C4B63_16g319 – Uncharacterized protein in Trypanosoma cruzi

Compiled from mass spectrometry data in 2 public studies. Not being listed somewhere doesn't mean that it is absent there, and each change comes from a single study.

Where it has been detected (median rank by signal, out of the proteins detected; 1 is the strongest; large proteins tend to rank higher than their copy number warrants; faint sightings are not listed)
cultured cells (Trypanosoma cruzi with Rattus norvegicus) [rank 450 of 3100 (1 study)]
trypomastigotes [rank 410 of 2300 (1 study)]
cultured cells [rank 520 of 3200 (1 study)]

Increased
cell-derived trypomastigotes vs epimastigotes, in Trypanosoma cruzi Sylvio X10 cell culture-derived trypomastigotes from infected H9-C2 cardiomyocyte cultures vs Trypanosoma cruzi Sylvio X10 epimastigotes from axenic culture: 1.4× (n=4)

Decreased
metacyclic trypomastigotes vs epimastigotes, in Trypanosoma cruzi Sylvio X10 metacyclic trypomastigotes purified from culture vs Trypanosoma cruzi Sylvio X10 epimastigotes from axenic culture: 1.6× (n=4)